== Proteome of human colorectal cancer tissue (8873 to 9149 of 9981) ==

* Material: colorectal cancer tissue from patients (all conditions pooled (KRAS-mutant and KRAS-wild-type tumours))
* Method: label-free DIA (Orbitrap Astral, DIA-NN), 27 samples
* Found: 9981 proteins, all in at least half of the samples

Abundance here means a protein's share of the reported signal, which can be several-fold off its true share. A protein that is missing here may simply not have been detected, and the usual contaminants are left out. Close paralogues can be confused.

8873. PLCH2 [O75038]; 2.6 ppm, seen in 18 of 27
8874. CASQ2 [O14958]; 2.6 ppm, seen in 20 of 27
8875. SMARCA1 [P28370]; 2.6 ppm, seen in 23 of 27
8876. USP43 [Q70EL4]; 2.6 ppm, seen in 26 of 27
8877. DCDC1 [M0R2J8]; 2.6 ppm, seen in 17 of 27
8878. CD69 [Q07108]; 2.6 ppm, seen in 24 of 27
8879. ASB3 [Q9Y575]; 2.6 ppm
8880. RMI2 [Q96E14]; 2.6 ppm, seen in 26 of 27
8881. NHSL2 [Q5HYW2]; 2.6 ppm
8882. ZNF579 [Q8NAF0]; 2.6 ppm, seen in 26 of 27
8883. STARD3 [Q14849]; 2.6 ppm, seen in 26 of 27
8884. RAPGEFL1 [Q9UHV5]; 2.6 ppm, seen in 26 of 27
8885. CDC45 [O75419]; 2.6 ppm, seen in 23 of 27
8886. SMOC2 [Q9H3U7]; 2.6 ppm
8887. WDTC1 [Q8N5D0]; 2.6 ppm, seen in 26 of 27
8888. TUSC3 [Q13454]; 2.6 ppm, seen in 22 of 27
8889. TMEM260 [Q9NX78]; 2.6 ppm
8890. SAMD4A [Q9UPU9]; 2.6 ppm
8891. GRPEL2 [Q8TAA5]; 2.6 ppm, seen in 26 of 27
8892. MIER3 [Q7Z3K6]; 2.6 ppm, seen in 24 of 27
8893. STEAP2 [Q8NFT2]; 2.6 ppm, seen in 26 of 27
8894. TUT1 [Q9H6E5]; 2.6 ppm, seen in 26 of 27
8895. CD6 [P30203]; 2.6 ppm, seen in 21 of 27
8896. ARHGAP24 [Q8N264]; 2.6 ppm
8897. DENND4A [Q7Z401]; 2.6 ppm
8898. ERICH1 [Q86X53]; 2.6 ppm, seen in 23 of 27
8899. ZNF280D [Q6N043]; 2.6 ppm
8900. TMEM94 [Q12767]; 2.6 ppm, seen in 26 of 27
8901. TSKU [Q8WUA8]; 2.5 ppm, seen in 25 of 27
8902. AFF1 [P51825]; 2.5 ppm, seen in 24 of 27
8903. HOXA13 [P31271]; 2.5 ppm, seen in 19 of 27
8904. OGFRL1 [Q5TC84]; 2.5 ppm, seen in 25 of 27
8905. ADAMTSL1 [Q8N6G6]; 2.5 ppm, seen in 26 of 27
8906. SOS2 [Q07890]; 2.5 ppm
8907. LAT2 [Q9GZY6]; 2.5 ppm
8908. ANGEL1 [Q9UNK9]; 2.5 ppm, seen in 25 of 27
8909. RPGR [Q92834]; 2.5 ppm, seen in 26 of 27
8910. SYBU [Q9NX95]; 2.5 ppm, seen in 26 of 27
8911. MED7 [O43513]; 2.5 ppm
8912. SLC16A7 [O60669]; 2.5 ppm, seen in 25 of 27
8913. SLC39A7 [Q92504]; 2.5 ppm, seen in 22 of 27
8914. NUFIP1 [Q9UHK0]; 2.5 ppm, seen in 16 of 27
8915. HSPB2 [Q16082]; 2.5 ppm, seen in 24 of 27
8916. PRKCQ [Q04759]; 2.5 ppm, seen in 21 of 27
8917. TRIM13 [O60858]; 2.5 ppm, seen in 26 of 27
8918. LIPT2 [A6NK58]; 2.5 ppm
8919. ADAMTSL3 [P82987]; 2.5 ppm, seen in 24 of 27
8920. CRIM1 [Q9NZV1]; 2.5 ppm, seen in 26 of 27
8921. RAD51 [Q06609]; 2.5 ppm, seen in 22 of 27
8922. MUSTN1 [Q8IVN3]; 2.5 ppm, seen in 18 of 27
8923. SYT7 [O43581]; 2.5 ppm, seen in 25 of 27
8924. DNAH8 [Q96JB1]; 2.5 ppm, seen in 16 of 27
8925. TRAF3 [Q13114]; 2.5 ppm, seen in 26 of 27
8926. TTPA [P49638]; 2.5 ppm, seen in 23 of 27
8927. PLSCR3 [Q9NRY6]; 2.5 ppm, seen in 18 of 27
8928. WRAP73 [Q9P2S5]; 2.5 ppm, seen in 25 of 27
8929. CLTCL1 [P53675]; 2.5 ppm, seen in 22 of 27
8930. SLC12A6 [Q9UHW9]; 2.5 ppm
8931. PRMT7 [Q9NVM4]; 2.5 ppm
8932. ARHGAP42 [A6NI28]; 2.5 ppm, seen in 26 of 27
8933. SLC35D2 [Q76EJ3]; 2.5 ppm, seen in 23 of 27
8934. CDH19 [Q9H159]; 2.5 ppm, seen in 17 of 27
8935. NGFR [P08138]; 2.5 ppm, seen in 24 of 27
8936. BCL11B [Q9C0K0]; 2.5 ppm, seen in 24 of 27
8937. KDM8 [Q8N371]; 2.5 ppm
8938. FAM111A [Q96PZ2]; 2.5 ppm
8939. NAV2 [Q8IVL1]; 2.5 ppm, seen in 23 of 27
8940. IGKV1D-13/IGKV1-13 [A0A0B4J2D9]; 2.5 ppm, seen in 26 of 27
8941. OLFML2B [Q68BL8]; 2.5 ppm, seen in 24 of 27
8942. SMIM11 [P58511]; 2.5 ppm
8943. IP6K1 [Q92551]; 2.5 ppm
8944. TUBGCP5 [Q96RT8]; 2.5 ppm
8945. SNRK [Q9NRH2]; 2.5 ppm
8946. PDE2A [O00408]; 2.5 ppm, seen in 24 of 27
8947. NUSAP1 [Q9BXS6]; 2.5 ppm, seen in 22 of 27
8948. R3HDM1 [Q15032]; 2.5 ppm
8949. TMEM132A [Q24JP5]; 2.5 ppm
8950. CXCL10 [P02778]; 2.5 ppm, seen in 18 of 27
8951. PASK [Q96RG2]; 2.5 ppm
8952. AGBL1 [Q96MI9]; 2.5 ppm, seen in 23 of 27
8953. CD274 [Q9NZQ7]; 2.5 ppm, seen in 21 of 27
8954. APBA3 [O96018]; 2.5 ppm
8955. TCAF2 [A6NFQ2]; 2.5 ppm
8956. METTL18 [O95568]; 2.5 ppm, seen in 25 of 27
8957. MASP2 [O00187]; 2.5 ppm
8958. RAD17 [O75943]; 2.5 ppm
8959. ZFYVE9 [O95405]; 2.5 ppm
8960. EMB [Q6PCB8]; 2.4 ppm
8961. TMEM129 [A0AVI4]; 2.4 ppm, seen in 26 of 27
8962. MBTPS1 [Q14703]; 2.4 ppm, seen in 23 of 27
8963. ZFHX3 [Q15911]; 2.4 ppm, seen in 26 of 27
8964. MTRF1 [O75570]; 2.4 ppm, seen in 26 of 27
8965. KLHL11 [Q9NVR0]; 2.4 ppm
8966. ACACB [O00763]; 2.4 ppm, seen in 25 of 27
8967. RSPRY1 [Q96DX4]; 2.4 ppm
8968. SH3RF2 [Q8TEC5]; 2.4 ppm, seen in 23 of 27
8969. FBRSL1 [Q9HCM7]; 2.4 ppm, seen in 21 of 27
8970. SNX24 [Q9Y343]; 2.4 ppm, seen in 26 of 27
8971. STYX [Q8WUJ0]; 2.4 ppm, seen in 26 of 27
8972. NHS [Q6T4R5]; 2.4 ppm
8973. SUFU [Q9UMX1]; 2.4 ppm
8974. PLEKHA8 [Q96JA3]; 2.4 ppm, seen in 25 of 27
8975. TRIM31 [Q9BZY9]; 2.4 ppm, seen in 22 of 27
8976. YAE1 [Q9NRH1]; 2.4 ppm, seen in 24 of 27
8977. CARD10 [Q9BWT7]; 2.4 ppm, seen in 25 of 27
8978. MRS2 [Q9HD23]; 2.4 ppm, seen in 21 of 27
8979. NKIRAS1 [Q9NYS0]; 2.4 ppm
8980. KLHDC2 [Q9Y2U9]; 2.4 ppm, seen in 25 of 27
8981. AP5B1 [Q2VPB7]; 2.4 ppm
8982. OGFOD2 [Q6N063]; 2.4 ppm
8983. CD300LF [Q8TDQ1]; 2.4 ppm, seen in 23 of 27
8984. PDZRN3 [Q9UPQ7]; 2.4 ppm, seen in 24 of 27
8985. SLC38A9 [Q8NBW4]; 2.4 ppm
8986. SCARF2 [Q96GP6]; 2.4 ppm, seen in 26 of 27
8987. TFE3 [P19532]; 2.4 ppm, seen in 26 of 27
8988. TBC1D22B [Q9NU19]; 2.4 ppm, seen in 25 of 27
8989. PVALB [P20472]; 2.4 ppm, seen in 23 of 27
8990. TXNRD3 [Q86VQ6]; 2.4 ppm, seen in 23 of 27
8991. RIPOR2 [Q9Y4F9]; 2.4 ppm, seen in 26 of 27
8992. SIDT1 [Q9NXL6]; 2.4 ppm, seen in 24 of 27
8993. PCMTD2 [Q9NV79]; 2.4 ppm, seen in 24 of 27
8994. TRAF1 [Q13077]; 2.4 ppm
8995. KBTBD7 [Q8WVZ9]; 2.4 ppm
8996. CAMK4 [Q16566]; 2.4 ppm, seen in 25 of 27
8997. HOMER1 [Q86YM7]; 2.4 ppm
8998. CFLAR [O15519]; 2.4 ppm, seen in 22 of 27
8999. DTX4 [Q9Y2E6]; 2.4 ppm, seen in 20 of 27
9000. CMTR2 [Q8IYT2]; 2.4 ppm
9001. IGLV1-36 [A0A0B4J1U3]; 2.4 ppm, seen in 25 of 27
9002. RPAIN [Q86UA6]; 2.4 ppm
9003. POT1 [Q9NUX5]; 2.4 ppm, seen in 24 of 27
9004. DNAAF2 [Q9NVR5]; 2.4 ppm, seen in 26 of 27
9005. MIB2 [Q96AX9]; 2.4 ppm
9006. FRMD3 [A2A2Y4]; 2.4 ppm, seen in 20 of 27
9007. CCL14 [Q16627]; 2.4 ppm, seen in 26 of 27
9008. ADAP2 [Q9NPF8]; 2.4 ppm, seen in 25 of 27
9009. RESF1 [Q9HCM1]; 2.4 ppm, seen in 25 of 27
9010. FBXL17 [Q9UF56]; 2.4 ppm, seen in 26 of 27
9011. NLRP2 [Q9NX02]; 2.4 ppm, seen in 24 of 27
9012. GAS2L1 [Q99501]; 2.4 ppm
9013. PROM2 [Q8N271]; 2.4 ppm, seen in 22 of 27
9014. PIK3CG [P48736]; 2.4 ppm
9015. PRR5 [P85299]; 2.4 ppm, seen in 22 of 27
9016. ZC3H12D [A2A288]; 2.4 ppm, seen in 25 of 27
9017. UBXN2A [P68543]; 2.4 ppm, seen in 25 of 27
9018. CDC20 [Q12834]; 2.4 ppm, seen in 26 of 27
9019. SLC5A3 [P53794]; 2.4 ppm, seen in 26 of 27
9020. ZYG11B [Q9C0D3]; 2.4 ppm
9021. CDKN1A [P38936]; 2.3 ppm, seen in 22 of 27
9022. ZNF768 [Q9H5H4]; 2.3 ppm, seen in 24 of 27
9023. ADAT2 [Q7Z6V5]; 2.3 ppm
9024. ZBTB10 [Q96DT7]; 2.3 ppm, seen in 23 of 27
9025. INHBA [P08476]; 2.3 ppm, seen in 20 of 27
9026. BTN3A2 [P78410]; 2.3 ppm, seen in 24 of 27
9027. TGFBR3 [Q03167]; 2.3 ppm, seen in 22 of 27
9028. GCH1 [P30793]; 2.3 ppm, seen in 24 of 27
9029. BMP1 [P13497]; 2.3 ppm, seen in 26 of 27
9030. DPH7 [Q9BTV6]; 2.3 ppm, seen in 26 of 27
9031. SLC46A1 [Q96NT5]; 2.3 ppm, seen in 26 of 27
9032. MYL4 [P12829]; 2.3 ppm, seen in 26 of 27
9033. EVA1A [Q9H8M9]; 2.3 ppm, seen in 20 of 27
9034. CGNL1 [Q0VF96]; 2.3 ppm, seen in 22 of 27
9035. HSH2D [Q96JZ2]; 2.3 ppm, seen in 23 of 27
9036. ALG10B [Q5I7T1]; 2.3 ppm, seen in 25 of 27
9037. ZBTB22 [O15209]; 2.3 ppm, seen in 20 of 27
9038. MTURN [Q8N3F0]; 2.3 ppm, seen in 26 of 27
9039. MAML1 [Q92585]; 2.3 ppm, seen in 24 of 27
9040. ZHX1 [Q9UKY1]; 2.3 ppm, seen in 26 of 27
9041. FBXO28 [Q9NVF7]; 2.3 ppm
9042. NEURL4 [Q96JN8]; 2.3 ppm, seen in 25 of 27
9043. AURKB [Q96GD4]; 2.3 ppm, seen in 25 of 27
9044. SHCBP1 [Q8NEM2]; 2.3 ppm, seen in 25 of 27
9045. MMS22L [Q6ZRQ5]; 2.3 ppm, seen in 21 of 27
9046. SYNGR3 [O43761]; 2.3 ppm, seen in 18 of 27
9047. RFXAP [O00287]; 2.3 ppm
9048. JADE3 [Q92613]; 2.3 ppm, seen in 25 of 27
9049. SLC35E2B [P0CK96]; 2.3 ppm, seen in 24 of 27
9050. SERPINI1 [Q99574]; 2.3 ppm, seen in 21 of 27
9051. PHETA2 [Q6ICB4]; 2.3 ppm, seen in 21 of 27
9052. OTUD1 [Q5VV17]; 2.3 ppm
9053. SNX19 [Q92543]; 2.3 ppm
9054. CHRDL2 [Q6WN34]; 2.3 ppm, seen in 22 of 27
9055. TSPYL5 [Q86VY4]; 2.3 ppm, seen in 25 of 27
9056. CEP68 [Q76N32]; 2.3 ppm, seen in 26 of 27
9057. ATRIP [Q8WXE1]; 2.3 ppm, seen in 26 of 27
9058. LCOR [Q96JN0]; 2.3 ppm, seen in 24 of 27
9059. HLA-DOA [P06340]; 2.3 ppm, seen in 22 of 27
9060. CETP [P11597]; 2.3 ppm, seen in 24 of 27
9061. CHIT1 [Q13231]; 2.3 ppm, seen in 17 of 27
9062. TFF1 [P04155]; 2.3 ppm, seen in 19 of 27
9063. CPNE7 [Q9UBL6]; 2.3 ppm, seen in 18 of 27
9064. TM2D3 [Q9BRN9]; 2.3 ppm, seen in 25 of 27
9065. PLA2G7 [Q13093]; 2.3 ppm, seen in 26 of 27
9066. B3GALT6 [Q96L58]; 2.3 ppm
9067. LILRB4 [Q8NHJ6]; 2.3 ppm, seen in 24 of 27
9068. CLK3 [P49761]; 2.3 ppm, seen in 24 of 27
9069. FAM241A [Q8N8J7]; 2.3 ppm, seen in 24 of 27
9070. FAM110A [Q9BQ89]; 2.3 ppm, seen in 23 of 27
9071. IFT70A [Q86WT1]; 2.3 ppm
9072. TRPC4AP [Q8TEL6]; 2.3 ppm, seen in 26 of 27
9073. MRTFA [Q969V6]; 2.3 ppm
9074. SCAI [Q8N9R8]; 2.3 ppm
9075. SGK2 [Q9HBY8]; 2.3 ppm, seen in 24 of 27
9076. ADCY5 [O95622]; 2.3 ppm, seen in 24 of 27
9077. FOS [P01100]; 2.3 ppm, seen in 23 of 27
9078. IFT81 [Q8WYA0]; 2.3 ppm
9079. EEIG1 [Q5T9C2]; 2.3 ppm
9080. TTC3 [P53804]; 2.3 ppm, seen in 15 of 27
9081. BTBD9 [Q96Q07]; 2.3 ppm, seen in 26 of 27
9082. CTSV [O60911]; 2.3 ppm, seen in 22 of 27
9083. TTF1 [Q15361]; 2.3 ppm, seen in 25 of 27
9084. PLA2G6 [O60733]; 2.3 ppm, seen in 24 of 27
9085. APBA1 [Q02410]; 2.3 ppm, seen in 20 of 27
9086. RNF135 [Q8IUD6]; 2.2 ppm, seen in 26 of 27
9087. FADS1 [O60427]; 2.2 ppm, seen in 26 of 27
9088. TMEM179B [Q7Z7N9]; 2.2 ppm, seen in 25 of 27
9089. TNFRSF10A [O00220]; 2.2 ppm, seen in 20 of 27
9090. SAMSN1 [Q9NSI8]; 2.2 ppm
9091. SCARF1 [Q14162]; 2.2 ppm, seen in 26 of 27
9092. ABHD3 [Q8WU67]; 2.2 ppm, seen in 24 of 27
9093. NPR2 [P20594]; 2.2 ppm, seen in 25 of 27
9094. ATP1A3 [P13637]; 2.2 ppm, seen in 21 of 27
9095. BIRC5 [O15392]; 2.2 ppm, seen in 23 of 27
9096. MUC20 [Q8N307]; 2.2 ppm, seen in 19 of 27
9097. ARHGEF28 [Q8N1W1]; 2.2 ppm
9098. ABHD4 [Q8TB40]; 2.2 ppm
9099. RFXANK [O14593]; 2.2 ppm
9100. APOC4 [P55056]; 2.2 ppm, seen in 19 of 27
9101. MIGA1 [Q8NAN2]; 2.2 ppm, seen in 24 of 27
9102. SPP2 [Q13103]; 2.2 ppm, seen in 24 of 27
9103. CLOCK [O15516]; 2.2 ppm, seen in 21 of 27
9104. FCAR [P24071]; 2.2 ppm, seen in 19 of 27
9105. OTUB2 [Q96DC9]; 2.2 ppm, seen in 18 of 27
9106. PCSK5 [Q92824]; 2.2 ppm, seen in 23 of 27
9107. ABCC5 [O15440]; 2.2 ppm, seen in 23 of 27
9108. CPA1 [P15085]; 2.2 ppm, seen in 17 of 27
9109. RHBDD2 [Q6NTF9]; 2.2 ppm, seen in 25 of 27
9110. IFT46 [Q9NQC8]; 2.2 ppm, seen in 26 of 27
9111. CTDNEP1 [O95476]; 2.2 ppm, seen in 26 of 27
9112. MITF [O75030]; 2.2 ppm, seen in 25 of 27
9113. ELK1 [P19419]; 2.2 ppm, seen in 22 of 27
9114. RAB37 [Q96AX2]; 2.2 ppm
9115. COP1 [Q8NHY2]; 2.2 ppm, seen in 26 of 27
9116. METTL21A [Q8WXB1]; 2.2 ppm
9117. COCH [O43405]; 2.2 ppm, seen in 22 of 27
9118. PHLPP2 [Q6ZVD8]; 2.2 ppm, seen in 23 of 27
9119. IGSF3 [O75054]; 2.2 ppm
9120. GET1 [O00258]; 2.2 ppm
9121. CSAD [Q9Y600]; 2.2 ppm, seen in 19 of 27
9122. DCBLD2 [Q96PD2]; 2.2 ppm
9123. ZNF316 [A6NFI3]; 2.2 ppm, seen in 25 of 27
9124. C19orf47 [Q8N9M1]; 2.2 ppm, seen in 26 of 27
9125. THEMIS [Q8N1K5]; 2.2 ppm, seen in 23 of 27
9126. PATZ1 [Q9HBE1]; 2.2 ppm, seen in 24 of 27
9127. TXNDC16 [Q9P2K2]; 2.2 ppm
9128. KCNA3 [P22001]; 2.2 ppm, seen in 23 of 27
9129. MAP3K11 [Q16584]; 2.2 ppm
9130. CD79B [P40259]; 2.2 ppm, seen in 21 of 27
9131. CEP104 [O60308]; 2.2 ppm
9132. ADCY3 [O60266]; 2.2 ppm, seen in 26 of 27
9133. C6orf89 [Q6UWU4]; 2.2 ppm, seen in 26 of 27
9134. GYG2 [O15488]; 2.2 ppm, seen in 25 of 27
9135. TTC12 [Q9H892]; 2.2 ppm, seen in 26 of 27
9136. MFSD3 [Q96ES6]; 2.2 ppm, seen in 25 of 27
9137. DGCR2 [P98153]; 2.2 ppm, seen in 25 of 27
9138. CNTROB [Q8N137]; 2.2 ppm, seen in 25 of 27
9139. MLLT3 [P42568]; 2.2 ppm, seen in 23 of 27
9140. ZBTB11 [O95625]; 2.2 ppm, seen in 24 of 27
9141. TNFAIP6 [P98066]; 2.2 ppm, seen in 16 of 27
9142. PAPOLG [Q9BWT3]; 2.2 ppm, seen in 25 of 27
9143. ANGPTL1 [O95841]; 2.2 ppm, seen in 15 of 27
9144. BRWD1 [Q9NSI6]; 2.2 ppm, seen in 20 of 27
9145. FAM3B [P58499]; 2.2 ppm, seen in 16 of 27
9146. ANKRD13D [Q6ZTN6]; 2.2 ppm
9147. SLC66A2 [Q8N2U9]; 2.2 ppm, seen in 25 of 27
9148. SECISBP2 [Q96T21]; 2.2 ppm, seen in 26 of 27
9149. ARL11 [Q969Q4]; 2.2 ppm